## Protein abundance in the human UT-7 megakaryoblastic leukemia cell line (1 to 244 of 5861)

UT-7 is a human cell line derived from acute megakaryoblastic leukemia that depends on growth factors and has erythroid and megakaryocytic features. Cells were grown in RPMI 1640 with fetal bovine serum, lysed whole and measured by label-free mass spectrometry as part of a leukemia cell line panel.

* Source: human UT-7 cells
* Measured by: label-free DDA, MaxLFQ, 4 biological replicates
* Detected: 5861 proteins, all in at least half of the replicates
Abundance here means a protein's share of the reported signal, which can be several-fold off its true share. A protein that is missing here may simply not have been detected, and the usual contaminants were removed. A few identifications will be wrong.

* EEF1A1/EEF1A1P5 – Elongation factor 1-alpha 1 — 1.5%
* ACTG1 – Actin, cytoplasmic 2 — 1.3%
* GAPDH – Glyceraldehyde-3-phosphate dehydrogenase — 1.3%
* HSP90AB1 – Heat shock protein HSP 90-beta — 1%
* HSPA8 – Heat shock cognate 71 kDa protein — 0.78%
* H2BC4/H2BC12/H2BC12L/… – Histone H2B type 1-C/E/F/G/I — 0.78%
* ENO1 – Alpha-enolase — 0.78%
* TUBB – Tubulin beta chain — 0.72%
* VIM – Vimentin — 0.68%
* TFRC – Transferrin receptor protein 1 — 0.65%
* TUBA1B – Tubulin alpha-1B chain — 0.62%
* FLNA – Filamin-A — 0.56%
* PRKCSH – Glucosidase 2 subunit beta — 0.52%
* NCL – Nucleolin — 0.51%
* ALDOA – Fructose-bisphosphate aldolase A — 0.51%
* ACTN4 – Alpha-actinin-4 — 0.49%
* CALR – Calreticulin — 0.49%
* HNRNPA2B1 – Heterogeneous nuclear ribonucleoproteins A2/B1 — 0.48%
* H2AC18/H2AC20 – Histone H2A type 2-A — 0.48%
* EEF2 – Elongation factor 2 — 0.46%
* NPM1 – Nucleophosmin — 0.46%
* TLN1 – Talin-1 — 0.46%
* HSPD1 – 60 kDa heat shock protein, mitochondrial — 0.46%
* PKM – Pyruvate kinase PKM — 0.4%
* TPM3 – Tropomyosin alpha-3 chain — 0.37%
* MYH9 – Myosin-9 — 0.37%
* HSP90AA1 – Heat shock protein HSP 90-alpha — 0.35%
* TPI1 – Triosephosphate isomerase — 0.35%
* HSPA5 – Endoplasmic reticulum chaperone BiP — 0.34%
* H4C1 – Histone H4 — 0.34%
* HNRNPA1 – Heterogeneous nuclear ribonucleoprotein A1 — 0.34%
* LDHB – L-lactate dehydrogenase B chain — 0.33%
* CFL1 – Cofilin-1 — 0.32%
* MSN – Moesin — 0.32%
* PFN1 – Profilin-1 — 0.31%
* HNRNPU – Heterogeneous nuclear ribonucleoprotein U — 0.31%
* H1-2 – Histone H1.2 — 0.3%
* TAGLN2 – Transgelin-2 — 0.3%
* PGK1 – Phosphoglycerate kinase 1 — 0.29%
* PDIA3 – Protein disulfide-isomerase A3 — 0.29%
* HSPA9 – Stress-70 protein, mitochondrial — 0.29%
* HNRNPM – Heterogeneous nuclear ribonucleoprotein M — 0.29%
* HNRNPK – Heterogeneous nuclear ribonucleoprotein K — 0.28%
* PRKDC – DNA-dependent protein kinase catalytic subunit — 0.28%
* CLTC – Clathrin heavy chain 1 — 0.28%
* LMNA – Prelamin-A/C — 0.27%
* PRDX1 – Peroxiredoxin-1 — 0.27%
* LDHA – L-lactate dehydrogenase A chain — 0.27%
* GART – Trifunctional purine biosynthetic protein adenosine-3 — 0.26%
* YWHAE – 14-3-3 protein epsilon — 0.26%
* P4HB – Protein disulfide-isomerase — 0.26%
* TRIM28 – Transcription intermediary factor 1-beta — 0.25%
* EIF4A1 – Eukaryotic initiation factor 4A-I — 0.25%
* CANX – Calnexin — 0.24%
* FASN – Fatty acid synthase — 0.24%
* CCT8 – T-complex protein 1 subunit theta — 0.24%
* ILF3 – Interleukin enhancer-binding factor 3 — 0.23%
* PPIA – Peptidyl-prolyl cis-trans isomerase A — 0.23%
* MDH2 – Malate dehydrogenase, mitochondrial — 0.23%
* DDX5 – Probable ATP-dependent RNA helicase DDX5 — 0.22%
* DHX9 – ATP-dependent RNA helicase A — 0.22%
* SERBP1 – SERPINE1 mRNA-binding protein 1 — 0.22%
* HNRNPC – Heterogeneous nuclear ribonucleoproteins C1/C2 — 0.22%
* SOD1 – Superoxide dismutase [Cu-Zn] — 0.21%
* STIP1 – Stress-induced-phosphoprotein 1 — 0.21%
* GPI – Glucose-6-phosphate isomerase — 0.21%
* HNRNPH1 – Heterogeneous nuclear ribonucleoprotein H — 0.21%
* EEF1G – Elongation factor 1-gamma — 0.21%
* LRPPRC – Leucine-rich PPR motif-containing protein, mitochondrial — 0.2%
* LCP1 – Plastin-2 — 0.2%
* KHSRP – Far upstream element-binding protein 2 — 0.19%
* ATP5F1A – ATP synthase F(1) complex subunit alpha, mitochondrial — 0.19%
* H3C15 – Histone H3.2 — 0.19%
* RPL4 – Large ribosomal subunit protein uL4 — 0.19%
* KPNB1 – Importin subunit beta-1 — 0.19%
* ATP5F1B – ATP synthase F(1) complex subunit beta, mitochondrial — 0.19%
* ANK1 – Ankyrin-1 — 0.19%
* HSP90B1 – Endoplasmin — 0.19%
* CCT2 – T-complex protein 1 subunit beta — 0.19%
* HNRNPL – Heterogeneous nuclear ribonucleoprotein L — 0.19%
* SLC25A6 – ADP/ATP translocase 3 — 0.19%
* RPL3 – Large ribosomal subunit protein uL3 — 0.18%
* AHNAK – Neuroblast differentiation-associated protein AHNAK — 0.18%
* PABPC1 – Polyadenylate-binding protein 1 — 0.18%
* RPS3A – Small ribosomal subunit protein eS1 — 0.18%
* VCP – Transitional endoplasmic reticulum ATPase — 0.18%
* RPS27A – Ubiquitin-ribosomal protein eS31 fusion protein — 0.18%
* SFPQ – Splicing factor, proline- and glutamine-rich — 0.18%
* RPS4X – Small ribosomal subunit protein eS4, X isoform — 0.18%
* PTBP1 – Polypyrimidine tract-binding protein 1 — 0.17%
* RPS3 – Small ribosomal subunit protein uS3 — 0.17%
* CCT4 – T-complex protein 1 subunit delta — 0.17%
* CLIC1 – Chloride intracellular channel protein 1 — 0.17%
* PRDX6 – Peroxiredoxin-6 — 0.17%
* YWHAZ – 14-3-3 protein zeta/delta — 0.17%
* ACLY – ATP-citrate synthase — 0.17%
* NME2 – Nucleoside diphosphate kinase B — 0.17%
* PGD – 6-phosphogluconate dehydrogenase, decarboxylating — 0.16%
* MYH10 – Myosin-10 — 0.16%
* ANXA2/ANXA2P2 – Annexin A2 — 0.16%
* STMN1 – Stathmin — 0.16%
* RPL6 – Large ribosomal subunit protein eL6 — 0.16%
* S100A4 – Protein S100-A4 — 0.16%
* CALM1 – Calmodulin — 0.16%
* DYNC1H1 – Cytoplasmic dynein 1 heavy chain 1 — 0.16%
* ANXA1 – Annexin A1 — 0.16%
* CSE1L – Exportin-2 — 0.15%
* S100A6 – Protein S100-A6 — 0.15%
* RPS5 – Small ribosomal subunit protein uS7 — 0.15%
* EIF5A/EIF5AL1 – Eukaryotic translation initiation factor 5A-1 — 0.15%
* DDX39B – Spliceosome RNA helicase DDX39B — 0.15%
* TCP1 – T-complex protein 1 subunit alpha — 0.15%
* MTHFD1 – C-1-tetrahydrofolate synthase, cytoplasmic — 0.15%
* EIF3A – Eukaryotic translation initiation factor 3 subunit A — 0.15%
* HNRNPD – Heterogeneous nuclear ribonucleoprotein D0 — 0.15%
* ARHGDIB – Rho GDP-dissociation inhibitor 2 — 0.15%
* HSPA1A – Heat shock 70 kDa protein 1A — 0.15%
* PARP1 – Poly [ADP-ribose] polymerase 1 — 0.15%
* PA2G4 – Proliferation-associated protein 2G4 — 0.15%
* UBA1 – Ubiquitin-like modifier-activating enzyme 1 — 0.15%
* LGALS1 – Galectin-1 — 0.15%
* GDI2 – Rab GDP dissociation inhibitor beta — 0.15%
* RBBP4 – Histone-binding protein RBBP4 — 0.15%
* CCT5 – T-complex protein 1 subunit epsilon — 0.14%
* RPS19 – Small ribosomal subunit protein eS19 — 0.14%
* RPS2 – Small ribosomal subunit protein uS5 — 0.14%
* H1-5 – Histone H1.5 — 0.14%
* RAN – GTP-binding nuclear protein Ran — 0.14%
* PLIN3 – Perilipin-3 — 0.14%
* RPN1 – Dolichyl-diphosphooligosaccharide--protein glycosyltransferase subunit 1 — 0.14%
* ANP32A – Acidic leucine-rich nuclear phosphoprotein 32 family member A — 0.14%
* RACK1 – Small ribosomal subunit protein RACK1 — 0.14%
* PARK7 – Parkinson disease protein 7 — 0.14%
* SET – Protein SET — 0.14%
* SND1 – Staphylococcal nuclease domain-containing protein 1 — 0.14%
* FSCN1 – Fascin — 0.14%
* XRCC5 – X-ray repair cross-complementing protein 5 — 0.14%
* LMNB1 – Lamin-B1 — 0.13%
* RPS13 – Small ribosomal subunit protein uS15 — 0.13%
* SYNCRIP – Heterogeneous nuclear ribonucleoprotein Q — 0.13%
* PHB1 – Prohibitin 1 — 0.13%
* PAICS – Bifunctional phosphoribosylaminoimidazole carboxylase/phosphoribosylaminoimidazole succinocarboxamide synthetase — 0.13%
* XRCC6 – X-ray repair cross-complementing protein 6 — 0.13%
* RPLP0/RPLP0P6 – Large ribosomal subunit protein uL10 — 0.13%
* MATR3 – Matrin-3 — 0.13%
* RPL15 – Large ribosomal subunit protein eL15 — 0.13%
* HNRNPR – Heterogeneous nuclear ribonucleoprotein R — 0.13%
* PTPN6 – Tyrosine-protein phosphatase non-receptor type 6 — 0.13%
* TALDO1 – Transaldolase — 0.13%
* PPP2R1A – Serine/threonine-protein phosphatase 2A 65 kDa regulatory subunit A alpha isoform — 0.13%
* SERPINB1 – Leukocyte elastase inhibitor — 0.13%
* EEF1D – Elongation factor 1-delta — 0.13%
* HSPA4 – Heat shock 70 kDa protein 4 — 0.12%
* IQGAP1 – Ras GTPase-activating-like protein IQGAP1 — 0.12%
* RPL8 – Large ribosomal subunit protein uL2 — 0.12%
* CAP1 – Adenylyl cyclase-associated protein 1 — 0.12%
* RPLP2 – Large ribosomal subunit protein P2 — 0.12%
* RPL7A – Large ribosomal subunit protein eL8 — 0.12%
* FKBP4 – Peptidyl-prolyl cis-trans isomerase FKBP4 — 0.12%
* DNMT1 – DNA (cytosine-5)-methyltransferase 1 — 0.12%
* CCT7 – T-complex protein 1 subunit eta — 0.12%
* YARS1 – Tyrosine--tRNA ligase, cytoplasmic — 0.12%
* SH3BGRL3 – SH3 domain-binding glutamic acid-rich-like protein 3 — 0.12%
* SPTAN1 – Spectrin alpha chain, non-erythrocytic 1 — 0.12%
* NUDC – Nuclear migration protein nudC — 0.12%
* IPO5 – Importin-5 — 0.12%
* DDX3X – ATP-dependent RNA helicase DDX3X — 0.12%
* HMGB1/HMGB1P1 – High mobility group protein B1 — 0.12%
* MCM3 – DNA replication licensing factor MCM3 — 0.12%
* SNRNP200 – U5 small nuclear ribonucleoprotein 200 kDa helicase — 0.11%
* RPSA – Small ribosomal subunit protein uS2 — 0.11%
* RPL7 – Large ribosomal subunit protein uL30 — 0.11%
* TPR – Nucleoprotein TPR — 0.11%
* DNM2 – Dynamin-2 — 0.11%
* ALDH1A1 – Aldehyde dehydrogenase 1A1 — 0.11%
* HNRNPA3 – Heterogeneous nuclear ribonucleoprotein A3 — 0.11%
* PFKL – ATP-dependent 6-phosphofructokinase, liver type — 0.11%
* PCBP1 – Poly(rC)-binding protein 1 — 0.11%
* AK2 – Adenylate kinase 2, mitochondrial — 0.11%
* CCT3 – T-complex protein 1 subunit gamma — 0.11%
* BLVRB – Flavin reductase (NADPH) — 0.11%
* RPL10A – Large ribosomal subunit protein uL1 — 0.11%
* CA1 – Carbonic anhydrase 1 — 0.11%
* DDX21 – Nucleolar RNA helicase 2 — 0.11%
* RPL11 – Large ribosomal subunit protein uL5 — 0.11%
* RPL5 – Large ribosomal subunit protein uL18 — 0.11%
* CCT6A – T-complex protein 1 subunit zeta — 0.11%
* GCN1 – Stalled ribosome sensor GCN1 — 0.11%
* TMSB4X – Thymosin beta-4 — 0.11%
* MACROH2A1 – Core histone macro-H2A.1 — 0.1%
* TKT – Transketolase — 0.1%
* RBMX – RNA-binding motif protein, X chromosome — 0.1%
* HSPH1 – Heat shock protein 105 kDa — 0.1%
* EIF4G1 – Eukaryotic translation initiation factor 4 gamma 1 — 0.1%
* CACYBP – Calcyclin-binding protein — 0.1%
* GANAB – Neutral alpha-glucosidase AB — 0.1%
* ILF2 – Interleukin enhancer-binding factor 2 — 0.1%
* SPTBN1 – Spectrin beta chain, non-erythrocytic 1 — 0.1%
* TUFM – Elongation factor Tu, mitochondrial — 0.1%
* IMMT – MICOS complex subunit MIC60 — 0.1%
* ESYT1 – Extended synaptotagmin-1 — 0.099%
* PTMA – Prothymosin alpha — 0.099%
* RPS12 – Small ribosomal subunit protein eS12 — 0.099%
* TXNDC5 – Thioredoxin domain-containing protein 5 — 0.098%
* CAT – Catalase — 0.097%
* RPL13 – Large ribosomal subunit protein eL13 — 0.097%
* EEF1B2 – Elongation factor 1-beta — 0.097%
* MCM6 – DNA replication licensing factor MCM6 — 0.096%
* RPL12 – Large ribosomal subunit protein uL11 — 0.096%
* RPS18 – Small ribosomal subunit protein uS13 — 0.096%
* MOB4 – MOB-like protein phocein — 0.095%
* NONO – Non-POU domain-containing octamer-binding protein — 0.095%
* CAPZB – F-actin-capping protein subunit beta — 0.095%
* RPL17 – Large ribosomal subunit protein uL22 — 0.095%
* TXN – Thioredoxin — 0.095%
* EZR – Ezrin — 0.095%
* RPS6 – Small ribosomal subunit protein eS6 — 0.094%
* NASP – Nuclear autoantigenic sperm protein — 0.094%
* EPRS1 – Bifunctional glutamate/proline--tRNA ligase — 0.094%
* PRPF8 – Pre-mRNA-processing-splicing factor 8 — 0.093%
* VARS1 – Valine--tRNA ligase — 0.093%
* PGAM1 – Phosphoglycerate mutase 1 — 0.093%
* RPL26 – Large ribosomal subunit protein uL24 — 0.093%
* HNRNPAB – Heterogeneous nuclear ribonucleoprotein A/B — 0.093%
* TUBB4B – Tubulin beta-4B chain — 0.093%
* TGM2 – Protein-glutamine gamma-glutamyltransferase 2 — 0.093%
* YBX1 – Y-box-binding protein 1 — 0.092%
* SSB – Lupus La protein — 0.092%
* PCNA – Proliferating cell nuclear antigen — 0.092%
* RPS11 – Small ribosomal subunit protein uS17 — 0.091%
* RPS9 – Small ribosomal subunit protein uS4 — 0.091%
* PPIB – Peptidyl-prolyl cis-trans isomerase B — 0.09%
* ARHGEF2 – Rho guanine nucleotide exchange factor 2 — 0.089%
* DIAPH1 – Protein diaphanous homolog 1 — 0.089%
* ATIC – Bifunctional purine biosynthesis protein ATIC — 0.089%
* WDR1 – WD repeat-containing protein 1 — 0.089%
* MYL4 – Myosin light chain 4 — 0.088%
* RPS7 – Small ribosomal subunit protein eS7 — 0.087%
* RPL18 – Large ribosomal subunit protein eL18 — 0.087%
* TPM4 – Tropomyosin alpha-4 chain — 0.086%
* SF3B1 – Splicing factor 3B subunit 1 — 0.086%
* PDIA4 – Protein disulfide-isomerase A4 — 0.086%
* PSIP1 – PC4 and SFRS1-interacting protein — 0.086%
* SRSF1 – Serine/arginine-rich splicing factor 1 — 0.085%

Transferrin receptor 1 (TFRC) ranks among the ten most abundant proteins, in line with the erythroid leaning of this line and its high iron uptake. The rest of the top is dominated by translation, glycolysis, chaperone and cytoskeletal proteins.